== Homo sapiens UFSP1 (Ufm1-specific protease 1) [Q6NVU6] ==

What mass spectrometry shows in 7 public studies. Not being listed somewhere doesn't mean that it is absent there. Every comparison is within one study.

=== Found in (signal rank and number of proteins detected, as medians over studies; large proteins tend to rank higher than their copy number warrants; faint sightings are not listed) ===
• LNCaP cells [rank 5000 of 8800 (1 study)]
• prostate cancer organoids [rank 4500 of 7100 (1 study)]

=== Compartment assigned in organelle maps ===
• cytosol [SGBS preadipocytes]

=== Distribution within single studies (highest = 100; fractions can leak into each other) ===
• SK-BR-3 cells 100, HCC70 cells 76, LCC2 cells 70, HCC1569 cells 60, down to HCC1187 cells 49
• SUM149PT cells 100, BT-20 cells 99, HCC1143 cells 69, HCC1419 cells 61, down to T47D cells 25

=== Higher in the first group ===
• human OMM2.5 uveal melanoma cells expressing Cas9 with a doxycycline-inducible CDS2 sgRNA; doxycycline-induced CDS2 knockout vs DMSO vehicle: 1.3× (n=3)
• human U251 glioblastoma cells under continuous temozolomide treatment; temozolomide for 6 days vs untreated: 2.4× (n=5)

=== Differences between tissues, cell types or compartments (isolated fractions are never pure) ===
• Homo sapiens CD4+ T cells; nucleus vs cytosol, resting cells: 3× lower (n=3)
• Homo sapiens CD4+ T cells; membrane/organelle fraction vs cytosol, resting cells: 3.6× lower (n=3)